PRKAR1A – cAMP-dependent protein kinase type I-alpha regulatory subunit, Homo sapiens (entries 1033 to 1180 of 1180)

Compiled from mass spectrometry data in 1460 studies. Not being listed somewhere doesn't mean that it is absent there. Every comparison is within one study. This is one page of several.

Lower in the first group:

* colorectal cancer tumor vs adjacent normal tissue, in colon tissue from colorectal cancer patients: 1.8x (n=45)
* colorectal adenocarcinoma vs matched benign colonic mucosa, in colorectal adenocarcinoma tissue of colorectal cancer patients vs colonic mucosa of colorectal cancer patients: 1.9x (n=15)
* FBL knockdown vs scrambled control, 96 h, in cultured human cells: 1.4x (n=3)
* doxycycline-induced anti-PRSS35 shRNA vs anti-PRSS35 shRNA without doxycycline (DMSO), in extracellular matrix purified from cultured human dermal fibroblasts with inducible shRNA, treated with sorbitol: 2.2x (n=3)
* 14 days of differentiation (PBS) vs undifferentiated, in human neural stem cells differentiated in culture for 14 days vs human neural stem cells in culture: 1.8x (n=3)
* 40 µM berberine vs DMSO control, in human DLD-1 colon cancer cells: 2x (n=3, technical repeats)
* MRPS27 knockout vs wild type, in human HEK293 cells: 1.5x (n=4)
* MRPS31 knockout vs wild type, in human HEK293 cells: 1.6x (n=4)
* SDHA knockout vs control, in human HEK293 cells: 1.5x (n=3)
* hypoxia (1% O2, 1 week) vs normoxia (21% O2), in human HEK293 wild-type cells: 1.6x (n=3)
* HNF4A DNA-binding domain deletion vs wild type, at day 9, in hepatic progenitor cells (day 9 of differentiation) derived from human embryonic stem cells: 1.7x (n=4)
* MVA infection with cytosine arabinoside (18 h) vs mock-infected, in human HFFF-TERT telomerase-immortalised foreskin fibroblasts: 1.6x (n=2)
* miR-940 overexpression vs control pre-miR transfection, in human HT-1080 fibrosarcoma cells: 8.3x (n=4)
* hypoxia (24 h) vs normoxia, both vehicle control, in human HUVEC-CS endothelial cells cultured in SILAC medium: 4.6x (n=3)
* iPSC 201B7 vs parental dermal fibroblasts, in human induced pluripotent stem cells 201B7 vs human dermal fibroblasts HDF1388 in culture: 6.7x (n=3)
* passage 0 vs day 17 of differentiation, in human induced pluripotent stem cells differentiated into keratinocytes in culture: 1.6x (n=5)
* day 10 of neuronal differentiation vs undifferentiated iPSCs, in human KOLF2.1J iPSCs differentiated into neurons in culture: 1.6x (n=5)
* day 14 of neuronal differentiation vs undifferentiated iPSCs, in human KOLF2.1J iPSCs differentiated into neurons in culture: 1.9x (n=5)
* day 21 of neuronal differentiation vs undifferentiated iPSCs, in human KOLF2.1J iPSCs differentiated into neurons in culture: 1.8x (n=5)
* chronic BRAF-inhibitor resistant vs parental, both DMSO-treated, in human K029A melanoma cells: 1.4x (n=3)
* 50 µM forskolin (24 h) vs ethanol solvent control, in human KGN granulosa tumor cells: 1.8x (n=3)
* PUM2 siRNA vs non-targeting siRNA, in human KGN granulosa tumor cells: 1.6x (n=3)
* coculture with M1B26 cells (bulk red cells) vs MCF10A cells alone, in FACS-sorted red-labelled human MCF10A breast epithelial cells: 1.6x (n=5)
* STARD7 shRNA knockdown vs control shRNA, in human MCF7 breast cancer cells: 2.8x (n=3)
* tamoxifen-resistant (TAMR) vs parental, both serum-starved and unstimulated, in human MCF7 breast cancer cells: 1.6x (n=3)
* Melbourne Medium vs conventional DMEM, both in 2D culture, in human MDA-MB-231 breast cancer cells: 1.9x (n=4)
* JPH203 vs untreated, in human MIA PaCa-2 pancreatic cancer cells: 1.3x (n=3)
* doxycycline-induced CDS2 knockout vs DMSO vehicle, in human OMM2.5 uveal melanoma cells expressing Cas9 with a doxycycline-inducible CDS2 sgRNA: 1.4x (n=3)
* 5 uM brequinar (7 days) vs DMSO, in human PaTu-8902 pancreatic cancer cells: 1.5x (n=3)
* long-term zinc treatment vs untreated, in human PC-3 prostate cancer cells: 2.8x (n=3)
* prostate cancer (all five grades pooled) vs benign prostatic hyperplasia, in prostate tissue from men after radical prostatectomy: 1.7x (n=5)
* day 3 vs day 0 of neuronal induction, 2D culture, in human ReNcell neural stem cells differentiated into neurons: 2.3x (n=2)
* day 8 vs day 0 of neuronal induction, 2D culture, in human ReNcell neural stem cells differentiated into neurons: 2.3x (n=2)
* day 18 vs day 0 of neuronal induction, 2D culture, in human ReNcell neural stem cells differentiated into neurons: 1.9x (n=2)
* day 3 vs day 0 of neuronal induction, 3D culture, in human ReNcell neural stem cells differentiated into neurons: 1.9x (n=2); this study has 2 more such comparisons
* differentiated vs undifferentiated, wild type, in human SH-SY5Y neuroblastoma cells: 1.8x (n=3)
* retinoic acid in 10% FBS for 6 days vs undifferentiated, in human SH-SY5Y neuroblastoma cells: 2.1x (n=3)
* retinoic acid then retinoic acid plus TPA in 10% FBS for 6 days vs undifferentiated, in human SH-SY5Y neuroblastoma cells: 3.2x (n=3)
* retinoic acid in 3% FBS for 6 days vs undifferentiated, in human SH-SY5Y neuroblastoma cells: 2.5x (n=3)
* retinoic acid then retinoic acid plus TPA in 3% FBS for 6 days vs undifferentiated, in human SH-SY5Y neuroblastoma cells: 3.3x (n=3)
* differentiation for 10 days vs undifferentiated, wild type, in human SH-SY5Y neuroblastoma cells: 1.6x (n=3)
* 2 days after wounding vs 1 day after wounding, in full-thickness skin biopsies from leg wounds of healthy older adults: 1.5x (n=14)
* 7 days after wounding vs 1 day after wounding, in full-thickness skin biopsies from leg wounds of healthy older adults: 1.3x (n=14)
* synovial sarcoma vs undifferentiated pleomorphic sarcoma, in formalin-fixed paraffin-embedded soft tissue sarcoma tumours from patients: 1.7x (n=8)
* FB23-2 (8 µM, 24 h) vs DMSO, in patient-derived SU-DIPGXIII diffuse midline glioma cells: 2.9x (n=3)
* chronic vs acute stimulation at day 6, in in vitro stimulated primary human T cells: 2.1x (n=3)
* chronic vs acute stimulation at day 8, in in vitro stimulated primary human T cells: 1.8x (n=3)
* CPSF6 knockdown vs non-silencing control, both at 37 °C, in human U-2 OS osteosarcoma cells: 1.5x (n=4)
* H2O2 (20 min) vs untreated, in chromatin fraction of human U2OS cells: 2.4x (n=4)
* 100 mM ethanol for 48 h vs untreated, in human VL-17A cells (HepG2 derivative overexpressing alcohol dehydrogenase and CYP2E1): 1.8x (n=5)

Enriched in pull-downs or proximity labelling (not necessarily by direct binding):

* FLAG-PLIN5(Δ461-463) pull-down vs FLAG-β-Gal pull-down, in anti-FLAG pull-downs from human AC16 cardiomyocytes: 2x (n=3)
* V5-CT45 pull-down vs V5 alone, in anti-V5 pull-downs from human COV318 ovarian cancer cells: quantified only in COV318 V5-CT45 (n=3)
* APEX-KCNK3 pull-down vs YFP or empty-vector control, in streptavidin pull-downs of biotinylated proteins from human cells expressing APEX constructs: quantified only in APEX-KCNK3 (n=3)
* Sid bait pull-down vs resin without bait, monensin-treated cells, in Sid-bait resin pull-downs from human cultured cells: 5.3x (n=3)
* PLK1-3HA pull-down vs control pull-down, in anti-HA pull-downs from human cultured cells arrested in mitosis with nocodazole and treated with BI-2536: 5.7x (n=6)
* anti-PDZD8 immunoprecipitation vs no-antibody control, in immunoprecipitates from DSP-crosslinked human HCT116 cells: 3.9x (n=3)
* anti-Protrudin immunoprecipitation vs no-antibody control, in immunoprecipitates from DSP-crosslinked human HCT116 cells: 9.4x (n=3)
* FLAG-BAD pull-down vs empty vector pull-down, in anti-FLAG pull-downs from human HCT116 colon cancer cells: 3.2x (n=6)
* FLAG-PRKAR1A pull-down vs empty vector pull-down, in anti-FLAG pull-downs from human HCT116 colorectal cancer cells: 11x (n=6)
* anti-p62 immunoprecipitation vs IgG control, parental cells with bafilomycin A1, in immunoprecipitates from human HCT116 colon carcinoma cells: quantified only in WT p62 BafA1 (n=4)
* anti-p62 immunoprecipitation vs IgG control, trisomy 13 cells with bafilomycin A1, in immunoprecipitates from human HCT116 colon carcinoma cells: quantified only in 13/3 p62 BafA1 (n=4)
* One-STrEP-LGP2 pull-down vs One-STrEP-Cherry pull-down, in Strep-tag pull-downs from human HEK293 cells: quantified only in LGP2 bait (n=3)
* wild-type iRhom2-3xHA pull-down vs GFP control, in anti-HA immunoprecipitates from human HEK293 cells stably expressing GFP or HA-tagged mouse iRhom2: quantified only in wild-type iRhom2 (n=3)
* EPOP L40A pull-down vs GFP alone, in anti-FLAG pull-downs from human HEK293 cells stably expressing FLAG-HA-EPOP vs anti-FLAG pull-downs from human HEK293 cells stably expressing FLAG-HA-GFP: 2x (n=4)
* EPOP C-terminal mutant pull-down vs GFP alone, in anti-FLAG pull-downs from human HEK293 cells stably expressing FLAG-HA-EPOP vs anti-FLAG pull-downs from human HEK293 cells stably expressing FLAG-HA-GFP: 9.1x (n=4)
* FAME immunoprecipitation vs negative control immunoprecipitation, in immunoprecipitates from human HEK293 cells expressing mouse FAME: quantified only in FAME IP (n=6)
* wild-type PKA C alpha pull-down vs negative control, in anti-FLAG pull-downs from human HEK293 cells: 120x (n=2)
* anti-CCT3 IP vs mock IgG IP, cytoplasmic fraction, in pull-downs from the cytoplasmic fraction of DSP-crosslinked human HEK293-F cells: quantified only in cytoplasm CCT3 (n=4)
* FLAG-GABARAPL1 pull-down vs control, in anti-FLAG pull-downs from human HEK293T cells: 120x (n=2)
* Strep-tagged ubiquitin pull-down vs empty beads, in Strep-Tactin pull-downs from human HEK293T whole cell extract: 4.6x (n=3)
* GFP-TRIB3 pull-down vs GFP alone, in anti-GFP pull-downs from human HEK293T cells transiently expressing GFP-fusion proteins: 7x (n=3)
* GFP-TRIB3 N-terminal deletion pull-down vs GFP alone, in anti-GFP pull-downs from human HEK293T cells transiently expressing GFP-fusion proteins: 9.5x (n=3)
* GFP-TRIB2 pull-down vs GFP alone, in anti-GFP pull-downs from human HEK293T cells transiently expressing GFP-fusion proteins: 4.3x (n=3)
* ALMS1-sfGFP pull-down vs untagged control pull-down, in anti-GFP pull-downs from human HEK293T cells: 2.2x (n=7)
* FLAG-SpCas9 EAAE mutant pull-down vs FLAG empty vector, in anti-FLAG pull-downs from human HEK293T cells: quantified only in Cas9 EAAE (n=2)
* Flag-p62 pull-down vs empty vector pull-down, in anti-Flag pull-downs from human HEK293T cells: quantified only in Flag-p62 (n=3)
* FLAG-BAD pull-down vs empty vector pull-down, in anti-FLAG pull-downs from human HKE3 colon cancer cells: 3.2x (n=6)
* FLAG-PRKAR1A pull-down vs empty vector pull-down, in anti-FLAG pull-downs from human HKE3 colorectal cancer cells: 26x (n=6)
* HA-PEAK3 pull-down vs empty vector pull-down, both with EGF for 5 min, in anti-HA pull-downs from human MCF-10A cells: quantified only in PEAK3 EGF (n=3)
* GFP-GABARAP pull-down vs GFP-3xFLAG alone, in anti-GFP pull-downs from human MCF-7 cells expressing doxycycline-induced GFP-tagged proteins: quantified only in GABARAP (n=4)
* GFP-LC3B pull-down vs GFP-3xFLAG alone, in anti-GFP pull-downs from human MCF-7 cells expressing doxycycline-induced GFP-tagged proteins: quantified only in LC3B (n=4)
* TLR7 probe vs IgG control, in streptavidin pull-downs of cell-surface proximity-labelled human MEL562 melanoma cells: 6.9x (n=3)
* V5-CT45 pull-down vs V5 alone, in anti-V5 pull-downs from human OVCAR5 ovarian cancer cells: quantified only in OVCAR5 V5-CT45 (n=3)
* GFP-WDR34 full-length pull-down vs GFP alone, in anti-GFP pull-downs from human hTERT-RPE1 WDR34-knockout cells stably expressing GFP-tagged proteins: 2.1x (n=2)
* GFP-WDR34 wild type pull-down vs GFP alone, in GFP-Trap pull-downs from human RPE1 WDR34 knockout cells stably expressing GFP-tagged proteins: 2.1x (n=2)
* probe 1 vs Navtemadlin alone without probe, in streptavidin-enriched proteins from human SJSA-1 cells photo-crosslinked with clickable probes: quantified only in Probe 1 (n=4)
* probe 2 vs Navtemadlin alone without probe, in streptavidin-enriched proteins from human SJSA-1 cells photo-crosslinked with clickable probes: quantified only in Probe 2 (n=4)
* APEX2-LC3B pull-down vs APEX2 alone, in streptavidin pull-downs from VPS37A knockout human U-2 OS cells expressing FLAG-APEX2, starved for 90 min: 19x (n=3)

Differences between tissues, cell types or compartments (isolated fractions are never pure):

* embryonal carcinoma cells vs foreskin fibroblasts, in Homo sapiens: 4x lower (n=3)
* primary adipocytes vs stromal vascular fraction, in Homo sapiens: 2.2x lower (n=7)
* immune-enriched vs tumor-enriched cellular neighborhood, in archival FFPE triple-negative breast cancer tissue, laser-microdissected cellular neighborhoods: 1.6x higher (n=4)
* MAIT cells vs non-MAIT CD3+ T cells, in FACS-sorted T cell populations from peripheral blood of healthy adult volunteers: 2.1x lower (n=3)
* MAIT cells vs non-MAIT CD8+ T cells, in FACS-sorted T cell populations from peripheral blood of healthy adult volunteers: 2.1x lower (n=3)
* nucleus vs cytosol, resting cells, in Homo sapiens CD4+ T cells: 2.7x lower (n=3)
* membrane/organelle fraction vs cytosol, resting cells, in Homo sapiens CD4+ T cells: 1.7x lower (n=3)
* cultured fibroblasts vs cultured keratinocytes, in Homo sapiens: 4.3x higher (n=5)
* embryonic stem cells vs foreskin fibroblasts, in Homo sapiens: 21x lower (n=3)
* FOXJ1-positive vs FOXJ1-negative epithelium, in laser-microdissected epithelial cells from human fallopian tube lesions and high-grade serous carcinoma: 1.6x lower (n=25)
* fibroblasts vs embryonic stem cells, in Homo sapiens: 3.9x higher (n=3)
* fibroblastic foci vs IPF alveoli, in laser-capture microdissected formalin-fixed lung tissue from humans: 1.6x higher (n=12)
* fibroblasts vs iPSCs, in Homo sapiens: 4.1x higher (n=3)
* foreskin fibroblasts vs H9 embryonic stem cells, in Homo sapiens: 2.3x higher (n=3)
* foreskin fibroblasts vs HS980 embryonic stem cells, in Homo sapiens: 2.7x higher (n=3)
* nuclear vs cytoplasmic fraction, mock-infected, in Homo sapiens foreskin fibroblasts: 3.1x lower (n=3)
* HCT116 vs HCT15 cells, both with BSA vehicle, in Homo sapiens: 1.9x higher (n=6)
* nuclear fraction vs cytoplasmic fraction, in Homo sapiens HEK293F cells: 2.9x lower (n=4)
* microsomes vs cell lysate, in human HEK293T cells expressing cleavable epitope-tagged SEC61b: 1.7x higher (n=3)
* hepatic stellate cells vs hepatocytes, in Homo sapiens: 4x higher (n=3)
* HepG2 cells vs PH5CH hepatocytes, in Homo sapiens: 1.5x lower (n=3)
* HUVECs vs iPSCs, in Homo sapiens: 7x higher (n=3)
* KURAMOCHI vs OVSAHO cells, in Homo sapiens: 2.1x lower (n=6)
* KURAMOCHI vs NIHOVCAR3 cells, in Homo sapiens: 2.1x higher (n=6)
* KURAMOCHI vs CAOV3 cells, in Homo sapiens: 3.6x lower (n=6)
* liver sinusoidal endothelial cells vs hepatocytes, in Homo sapiens: 4.3x higher (n=3)
* low-density vs normal-density neutrophils, both from G-CSF-treated donors, in Homo sapiens: 2.6x lower (n=6)
* low-density vs normal-density neutrophils, both after surgery, in Homo sapiens: 3.3x lower (n=4)
* nucleus vs whole cell input, in human neural stem cells: 2.1x lower (n=4)
* nucleus vs cytosol, in human neural stem cells: 2.4x lower (n=4)
* hSYN1::dTomato+ neurons vs SOX2::EGFP+ progenitors at day 90, in Homo sapiens: 1.4x lower (n=3)
* ductal organoids vs exocrine tissue, in Homo sapiens: 3.1x lower (n=2)
* PC3 vs 22RV1 cells, both vehicle controls in full medium, in Homo sapiens: 3.7x higher (n=2)
* SCC-25 cells vs HSC-6 cells, in Homo sapiens: 2.4x lower (n=3)
* small extracellular vesicles vs cell lysate, in human SW480 colorectal cancer cells: 3x lower (n=3)
* large extracellular vesicles vs cell lysate, in human SW480 colorectal cancer cells: 1.7x lower (n=3)
* small membrane-bound remnants vs cell lysate, in human SW480 colorectal cancer cells: 2.6x lower (n=3)
* large extracellular vesicles vs cell lysate, in human SW620 colorectal cancer cells: 2.3x higher (n=3)
* white matter vs cortex in control brain, in laser-microdissected formalin-fixed post-mortem human brain tissue: 3x higher (n=3)

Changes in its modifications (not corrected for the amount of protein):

* S101 phosphorylation (P10644): CRP-XL (10 µg/ml, 5 min) vs resting, in washed blood platelets from healthy adult volunteers: 1.5x higher (n=5)
* S77 phosphorylation (P10644): CT45 siRNA vs control siRNA, carboplatin, in human 59M ovarian cancer cells: 2.2x higher (n=4)
* S77 phosphorylation (P10644): 30 min anti-IgM stimulation vs unstimulated, both with DMSO solvent, in human BL-2 Burkitt lymphoma cells: 1.8x higher (n=2)
* S77 phosphorylation (P10644): 10% serum (10 min) vs untreated, in human BT-474 cells: 1.5x lower (n=4)
* S77 phosphorylation (P10644): cisplatin for 24 h vs untreated, V5 control cells, in human OVCAR5 ovarian cancer cells: 2.5x higher (n=4)
* S77 phosphorylation (P10644): cisplatin for 24 h vs untreated, V5-CT45 cells, in human OVCAR5 ovarian cancer cells: 2.7x higher (n=4)
* S77 phosphorylation (P10644): DYRK1B-SFB overexpression (doxycycline, 36 h) vs DYRK1B control line, in human RPE1 epithelial cells: 1.5x higher (n=2)
* S77 phosphorylation (P10644): DYRK1A(WT)-SFB overexpression vs parental, in human RPE-1 retinal pigment epithelial cells: 1.4x higher (n=4)
* S77 phosphorylation (P10644): kinase-dead DYRK1A(K188R)-SFB vs wild-type DYRK1A-SFB overexpression, in human RPE-1 retinal pigment epithelial cells: 1.4x lower (n=4)
* S77 phosphorylation (P10644): 2 µM rosiglitazone vs solvent control, in differentiated human SGBS adipocytes at day 12: 2.6x higher (n=4)
* S77 phosphorylation (P10644): LB-100 (4 µM, 12 h) vs untreated, in human SW-480 colorectal adenocarcinoma cells: 2.6x higher (n=4)
* S77 phosphorylation (P10644): 10 µM L41 (72 h) vs untreated, in human U251 glioblastoma cells: 3.5x lower (n=4)
* S77 phosphorylation (P10644): 10 µM ALGERNON (72 h) vs untreated, in human U251 glioblastoma cells: 1.8x lower (n=4)
* S83 phosphorylation (P10644): MRTX1257 (72 h) vs DMSO, in human NCI-H358 lung cancer cells: 1.4x lower (n=4)
* S83 phosphorylation (P10644): activation for 6 h vs unstimulated, in human Jurkat T cells: 2.3x lower (n=3)
* S83 phosphorylation (P10644): brigatinib (2.5 µM, 24 h) vs untreated, in human OVCAR-8 ovarian cancer cells: 1.6x higher (n=3)
* S83 phosphorylation (P10644): 2 µM rosiglitazone vs solvent control, in differentiated human SGBS adipocytes at day 12: 2.4x higher (n=4)
* S83 phosphorylation (P10644): MRTX1257 (72 h) vs DMSO, in human SW837 colorectal cancer cells: 1.4x lower (n=4)
* T239 phosphorylation (P10644): 18 nM carfilzomib (24 h) vs DMSO, in human MM.1S multiple myeloma cells: 13x higher (n=3)
* T73 phosphorylation (P10644): CRP-XL (10 µg/ml, 5 min) vs resting, in washed blood platelets from healthy adult volunteers: 1.3x higher (n=5)
* T75 phosphorylation (P10644): 2 µM rosiglitazone vs solvent control, in differentiated human SGBS adipocytes at day 12: 3.1x higher (n=4)